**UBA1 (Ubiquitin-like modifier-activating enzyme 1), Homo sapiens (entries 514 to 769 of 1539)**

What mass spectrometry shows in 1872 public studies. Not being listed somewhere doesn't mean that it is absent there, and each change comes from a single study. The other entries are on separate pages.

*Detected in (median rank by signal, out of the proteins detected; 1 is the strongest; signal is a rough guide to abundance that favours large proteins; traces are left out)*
cerebellum [#160 of 3700 (5 studies, 43 to 320)]
KM12SM cells [#220 of 6700 (1 study)]
T24 cells [#180 of 4400 (4 studies, 42 to 530)]
Ramos cells [#180 of 4500 (5 studies, 84 to 360)]
HaCaT cells [#130 of 2300 (10 studies, middle half 99 to 230)]
HLE-B3 cells [#180 of 4600 (1 study)]
RCC4 cells [#210 of 6300 (1 study)]
iPSC-derived cardiomyocyte differentiation culture [#180 of 4400 (1 study)]
A2780 cells [#210 of 6100 (4 studies, 63 to 280)]
OMM2.3 cells [#160 of 3300 (1 study)]
MCF10A cells [#160 of 3400 (11 studies, middle half 86 to 220)]
endometrial stromal cells [#97 of 1300 (1 study)]
HCC827 cells [#180 of 4500 (2 studies, 78 to 290)]
bone marrow stromal cells [#140 of 2800 (2 studies, 110 to 180)]
CD4+ T cells [#140 of 2700 (5 studies, 62 to 1500)]
SNU-387 cells [#220 of 6300 (2 studies, 190 to 240)]
exocrine pancreas parenchyma [#140 of 2500 (1 study)]
WM-266-4 cells [#140 of 2500 (1 study)]
SK-MEL-239 cells [#190 of 4700 (1 study)]
iPSC-derived macrophages [#190 of 4500 (4 studies, 75 to 330)]
DAOY cells [#210 of 5900 (2 studies, 61 to 370)]
trophoblast stem cells [#200 of 5200 (2 studies, 69 to 340)]
ileum [#170 of 3500 (1 study)]
mobilized peripheral blood CD34+ cells [#260 of 8300 (1 study)]
iPSC-derived midbrain dopaminergic neurons [#230 of 6800 (2 studies, 94 to 370)]
leukemic stem/progenitor cells [#250 of 7800 (1 study)]
kidney endothelial cells [#260 of 8500 (1 study)]
RD cells [#250 of 7700 (2 studies, 230 to 270)]
cardiac endothelial cells [#260 of 8400 (1 study)]
ES-2 cells [#200 of 4800 (1 study)]
cardiac microtissue [#160 of 3300 (1 study)]
Hep3B2.1-7 cells [#230 of 6600 (1 study)]
Huh7 cells (Homo sapiens with MERS coronavirus) [#240 of 6900 (1 study)]
HFF-1 cells [#200 of 4700 (4 studies, 110 to 290)]
hTERT-BJ-5ta fibroblasts [#140 of 2300 (1 study)]
ChiPS4 cells [#180 of 3900 (1 study)]
EA.hy926 cells [#260 of 7900 (2 studies, 150 to 360)]
tear fluid and conjunctival cells [#96 of 1100 (1 study)]
temporal cortex [#200 of 4800 (2 studies)]
MDA-MB-436 cells [#120 of 1600 (1 study)]
LN-229 cells [#130 of 2000 (2 studies, 46 to 210)]
Huh7 cells (Homo sapiens with Severe acute respiratory syndrome coronavirus 2) [#220 of 5900 (2 studies, 130 to 320)]
metastatic pancreatic ductal adenocarcinoma tumor [#240 of 7000 (1 study)]
T cells [#180 of 3700 (7 studies, 72 to 290)]
breast lobules [#88 of 900 (1 study)]
MD55A3 cells [#260 of 7700 (1 study)]
brain [#180 of 3800 (7 studies, 100 to 230)]
kidney organoids [#180 of 3800 (2 studies, 89 to 280)]
SK-MEL-147 cells [#270 of 8000 (1 study)]
HSB-2 cells [#170 of 3300 (1 study)]
dorsolateral prefrontal cortex [#160 of 2800 (1 study)]
LX-2 cells [#260 of 7300 (2 studies, 110 to 400)]
CD8+ CAR-T cells [#240 of 6400 (1 study)]
SK-MEL-2 cells [#270 of 8000 (1 study)]
neutrophils [#160 of 2900 (5 studies, 120 to 1100)]
CD8+ T cell clones [#160 of 2800 (1 study)]
substantia nigra [#170 of 3200 (4 studies, 78 to 320)]
iPSC-derived cardiomyocytes [#210 of 4600 (8 studies, middle half 120 to 280)]
SQ20B cells [#170 of 3200 (1 study)]
prostate cancer organoids [#260 of 7100 (1 study)]
Caco-2 cells [#210 of 4500 (7 studies, 110 to 440)]
microglia [#260 of 7200 (1 study)]
Huh7 xenograft tumor (Homo sapiens with Mus musculus) [#210 of 4400 (1 study)]
neuroblastoma cells [#120 of 1600 (3 studies, 120 to 130)]
craniopharyngioma [#190 of 3600 (1 study)]
JSQ-3 cells [#180 of 3300 (1 study)]
HFF cells infected with parasites (Toxoplasma gondii with Homo sapiens) [#200 of 4000 (1 study)]
3D bone model [#180 of 3300 (1 study)]
diffuse intrinsic pontine glioma cells [#160 of 2600 (1 study)]
KM12C cells [#260 of 6800 (1 study)]
B cells [#170 of 2900 (3 studies, 160 to 410)]
honeycomb cyst airway [#190 of 3500 (1 study)]
ocular surface [#130 of 1600 (1 study)]
NT2 cells [#250 of 6100 (2 studies, 240 to 260)]
cytotrophoblast progenitor cells [#170 of 2900 (1 study)]
tonsil [#190 of 3600 (2 studies, 120 to 260)]
HFF-1 cells (Homo sapiens with Monkeypox virus) [#180 of 3000 (1 study)]
right atrium [#230 of 5200 (2 studies)]
prefrontal cortex [#130 of 1600 (3 studies, 90 to 170)]
retina [#200 of 4100 (2 studies, 140 to 270)]
monocyte-derived dendritic cells [#150 of 2100 (1 study)]
intermediate monocytes [#200 of 4100 (1 study)]
ventricular zone [#160 of 2600 (1 study)]
MRC-5 cells [#190 of 3500 (3 studies, 98 to 230)]
H1688 cells [#150 of 2200 (1 study)]
colon submucosa/wall [#180 of 3000 (1 study)]
trophectoderm-like cells [#300 of 8600 (1 study)]
jejunal mucosa [#260 of 6400 (1 study)]
bone marrow mesenchymal progenitor cells [#190 of 3500 (1 study)]
Huh7 cells [#260 of 6500 (14 studies, middle half 110 to 440)]
frontal lobe [#180 of 3000 (1 study)]
small airway [#170 of 2600 (1 study)]
KCNR cells [#300 of 8700 (1 study)]
gingival fibroblasts (Homo sapiens with Human alphaherpesvirus 1) [#230 of 5200 (1 study)]
articular chondrocytes [#210 of 4000 (2 studies, 97 to 310)]
HPAC cells [#160 of 2400 (3 studies, 120 to 160)]
HBLAK cells [#160 of 2400 (1 study)]
DU145 cells [#260 of 6200 (2 studies, 210 to 300)]
colon organoids [#190 of 3300 (3 studies, 45 to 530)]
prostate tumor orthograft (Homo sapiens with Mus musculus) [#180 of 3000 (1 study)]
AMO-1 cells [#210 of 3900 (2 studies, 200 to 210)]
CD8+ T cells [#160 of 2400 (4 studies, 61 to 230)]
white matter [#150 of 2000 (6 studies, 110 to 270)]
nasal mucosa [#160 of 2400 (2 studies, 140 to 180)]
skin organoid epidermis [#280 of 7100 (1 study)]
3D intestinal model (Homo sapiens with Entamoeba histolytica) [#120 of 1200 (1 study)]
H460 cells [#230 of 4800 (2 studies, 210 to 250)]
amygdala [#140 of 1700 (1 study)]
testicular peritubular cells [#170 of 2600 (2 studies, 120 to 230)]
infrarenal aorta [#170 of 2300 (1 study)]
urinary bladder [#190 of 3100 (2 studies, 58 to 320)]
mammary gland [#110 of 950 (1 study)]
pancreatic ductal adenocarcinoma cells [#130 of 1400 (1 study)]
SK-HEP-1 cells [#210 of 3600 (1 study)]
glioblastoma stem cells [#190 of 2900 (2 studies, 33 to 340)]
lung adenocarcinoma [#240 of 4800 (2 studies, 150 to 330)]
CD4+ CAR-T cells [#250 of 5100 (1 study)]
ECRF24 cells [#200 of 3300 (1 study)]
MV4-11 cells [#280 of 6300 (6 studies, 72 to 480)]
epidermis of skin equivalent [#210 of 3700 (1 study)]
left atrium [#260 of 5300 (1 study)]
prostate cancer cells [#240 of 4500 (4 studies, 170 to 830)]
medulla oblongata [#190 of 2900 (1 study)]
MDA-MB-435 cells [#160 of 2000 (1 study)]
temporal lobe [#220 of 3800 (1 study)]
liver microtissues [#130 of 1300 (1 study)]
blood neutrophils [#210 of 3500 (10 studies, middle half 140 to 410)]
umbilical vein endothelial cells [#230 of 4100 (6 studies, 89 to 320)]
A431 cells [#280 of 6200 (4 studies, 170 to 1100)]
cardiac organoids [#260 of 5200 (2 studies, 190 to 340)]
synovial fibroblasts [#170 of 2200 (3 studies, 81 to 540)]
aortic smooth muscle cells [#260 of 5300 (1 study)]
pancreas [#220 of 3600 (6 studies, 160 to 350)]
U-87 MG cells [#260 of 5200 (4 studies, 140 to 400)]
cardiac fibroblasts [#210 of 3200 (2 studies, 88 to 330)]
pancreatic tumor stroma [#160 of 1900 (1 study)]
OE33 cells [#250 of 4600 (2 studies, 210 to 290)]
cerebellar cortex [#120 of 1100 (2 studies, 46 to 200)]
reticulocytes [#130 of 1200 (1 study)]
H1975 cells [#200 of 3000 (1 study)]
colon [#190 of 2700 (11 studies, middle half 170 to 240)]
AGS cells [#270 of 5300 (3 studies, 210 to 300)]
skin-derived mast cells [#240 of 4100 (1 study)]
AC16 cells [#300 of 6500 (2 studies, 230 to 370)]
coronary artery endothelial cells [#230 of 3900 (4 studies, 130 to 340)]
HepG2 cells [#290 of 5800 (21 studies, middle half 140 to 380)]
carotid atherosclerotic plaque [#210 of 3000 (2 studies, 86 to 330)]
SK-OV-3 cells [#240 of 3900 (5 studies, 60 to 410)]
red blood cells [#83 of 490 (9 studies, middle half 78 to 120)]
UM-UC-3 cells [#240 of 4100 (2 studies, 100 to 390)]
K562 cells [#290 of 5900 (24 studies, middle half 220 to 390)]
Caki-1 cells [#180 of 2200 (3 studies, 49 to 260)]
HGEK-16 gingival keratinocytes (Homo sapiens with Aggregatibacter actinomycetemcomitans) [#220 of 3300 (1 study)]
middle temporal gyrus [#220 of 3200 (1 study)]
HSMM-C3 cells [#250 of 4100 (1 study)]
MAST109 cells [#360 of 8700 (1 study)]
tumor-associated macrophages [#260 of 4700 (2 studies, 130 to 400)]
anus [#200 of 2600 (1 study)]
NCI-H660 cells [#380 of 9500 (1 study)]
MO3.13 cells [#170 of 1800 (4 studies, 99 to 410)]
olfactory bulb [#210 of 3000 (2 studies, 92 to 340)]
PANC-1 and stellate cell co-culture [#180 of 2200 (1 study)]
hepatic stellate cells [#310 of 6400 (1 study)]
KM12 cells [#290 of 5500 (2 studies, 78 to 500)]
tumor interstitial fluid [#150 of 1400 (2 studies, 50 to 240)]
occipital cortex [#240 of 3800 (1 study)]
H1299 cells [#340 of 7300 (3 studies, 220 to 610)]
HGEK-16 gingival keratinocytes (Homo sapiens with Aggregatibacter aphrophilus with Aggregatibacter actinomycetemcomitans) [#230 of 3300 (1 study)]
epidermis [#180 of 2100 (4 studies, 120 to 300)]
jejunal enterocytes [#310 of 6200 (1 study)]
ascending colon [#190 of 2300 (1 study)]
lung [#220 of 2900 (10 studies, middle half 130 to 400)]
HCC38 cells [#130 of 960 (1 study)]
platelets [#230 of 3100 (7 studies, 140 to 430)]
NCI-H2030 cells [#330 of 6500 (2 studies, 300 to 360)]
Mast97 cells [#380 of 8700 (1 study)]
BeWo b30 cells [#260 of 4000 (1 study)]
ACHN cells [#240 of 3400 (1 study)]
rectal cancer [#260 of 4000 (1 study)]
Burkitt lymphoma tumor [#290 of 4900 (1 study)]
bone marrow [#260 of 3800 (2 studies, 130 to 390)]
dermal fibroblasts [#300 of 5300 (10 studies, middle half 160 to 380)]
HGEK-16 gingival keratinocytes [#230 of 3100 (1 study)]
JHOC-5 cells [#350 of 6900 (2 studies, 340 to 350)]
pheochromocytoma cells [#250 of 3600 (1 study)]
intestinal organoid monolayers (Homo sapiens with microbial community) [#340 of 6300 (1 study)]
Purkinje cells [#240 of 3400 (1 study)]
monocyte-derived macrophages [#250 of 3400 (11 studies, middle half 140 to 400)]
blood platelets [#180 of 1900 (3 studies, 160 to 430)]
intervertebral disc (Homo sapiens with Mycobacterium tuberculosis) [#160 of 1400 (1 study)]
CHME3 cells [#260 of 3800 (1 study)]
T-ALL cells [#300 of 4800 (2 studies, 87 to 500)]
oral squamous cell carcinoma [#290 of 4600 (1 study)]
skin tumor [#250 of 3500 (2 studies)]
HGEK-16 gingival keratinocytes (Homo sapiens with Aggregatibacter aphrophilus) [#250 of 3300 (1 study)]
thyroid [#190 of 1900 (3 studies, 84 to 290)]
ACH-3P cells [#220 of 2600 (1 study)]
BPH1 cells [#170 of 1600 (1 study)]
parietal cortex [#260 of 3700 (1 study)]
nasal secretions [#160 of 1400 (1 study)]
AML cells [#330 of 5800 (4 studies, 150 to 460)]
H441 cells [#380 of 7600 (3 studies, 330 to 1000)]
sensorimotor cortex [#250 of 3200 (1 study)]
kidney [#230 of 2700 (10 studies, middle half 140 to 280)]
BLM cells [#390 of 7700 (1 study)]
BE(2)-C cells [#330 of 5400 (2 studies, 190 to 470)]
colorectal adenoma [#320 of 5200 (2 studies, 190 to 450)]
MOLM-13 cells [#310 of 4800 (4 studies, 93 to 470)]
imBMEP-A cells [#260 of 3500 (1 study)]
epithelial cells [#240 of 2900 (1 study)]
hematopoietic stem cells [#260 of 3500 (1 study)]
epithelium overlying fibroblastic foci [#220 of 2500 (1 study)]
BEAS-2B cells [#220 of 2500 (3 studies, 100 to 230)]
skeletal muscle organoids [#140 of 920 (1 study)]
stem cell-derived islets [#310 of 4700 (1 study)]
limbal epithelial stem cells [#290 of 4100 (1 study)]
3D intestinal model [#150 of 1100 (1 study)]
adipose-derived stem cells [#250 of 3100 (1 study)]
HD-MB03 cells [#300 of 4300 (2 studies, 270 to 340)]
CaOV3 cells [#330 of 5000 (1 study)]
liver perfusate [#60 of 170 (1 study)]
gingival crevicular fluid [#140 of 880 (1 study)]
tear fluid [#210 of 2100 (8 studies, middle half 140 to 260)]
RH36 cells [#300 of 4300 (1 study)]
LPS141 cells [#420 of 8200 (1 study)]
myotubes [#230 of 2500 (3 studies, 66 to 300)]
exocrine pancreas [#350 of 5800 (2 studies, 310 to 400)]
dermis [#220 of 2300 (3 studies, 110 to 350)]
placental villi [#270 of 3200 (1 study)]
carotid artery [#220 of 2200 (1 study)]
motor cortex [#260 of 3000 (1 study)]
IMR-32 cells [#260 of 3200 (1 study)]
ovary [#280 of 3600 (2 studies, 270 to 300)]
HEL cells [#350 of 5500 (1 study)]
Caki-2 cells [#220 of 2100 (2 studies, 200 to 240)]
umbilical artery [#110 of 500 (1 study)]
NLF cells [#290 of 3600 (1 study)]
sural nerve [#150 of 920 (1 study)]
RMG-1 cells [#240 of 2500 (1 study)]
differentiated SH-SY5Y cells [#180 of 1300 (1 study)]
lymph node perfusate [#190 of 1500 (1 study)]
bone marrow reticulocytes [#200 of 1700 (1 study)]
distal colon [#190 of 1600 (1 study)]
WM989-A6-G3 cells [#83 of 280 (1 study)]
amnion [#230 of 2100 (1 study)]
circulating osteoprogenitor cells [#260 of 2900 (1 study)]
proximal colon [#200 of 1600 (1 study)]
SK-N-BE(2)-C cells [#340 of 4700 (1 study)]
OE19 cells [#290 of 3200 (1 study)]
sperm [#260 of 2600 (9 studies, middle half 170 to 540)]
placental villi (Homo sapiens with Zika virus) [#290 of 3200 (1 study)]
2-cell embryo [#400 of 6100 (1 study)]
iPSC-derived cardioids [#340 of 4600 (1 study)]
skin [#230 of 2000 (15 studies, middle half 130 to 310)]
visceral adipose tissue [#240 of 2300 (3 studies, 110 to 260)]
heart left ventricle [#280 of 3100 (5 studies, 140 to 520)]